Title: Streptococcus pyogenes cbf – Putative CMP-binding factor [A0A0H2UT58]

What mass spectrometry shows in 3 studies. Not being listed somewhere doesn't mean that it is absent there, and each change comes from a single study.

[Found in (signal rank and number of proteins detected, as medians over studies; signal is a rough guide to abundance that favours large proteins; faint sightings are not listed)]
- cultured cells | #300 of 1200 (2 studies, 240 to 370)

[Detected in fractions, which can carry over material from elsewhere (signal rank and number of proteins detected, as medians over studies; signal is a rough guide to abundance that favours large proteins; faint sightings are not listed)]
- cultured cells, extracellular vesicles | #180 of 650 (1 study)

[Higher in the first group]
- clpX deletion vs wild type, in Streptococcus pyogenes MGAS10870 (emm3) cultures grown in THY broth to exponential phase: 1.7x (n=3)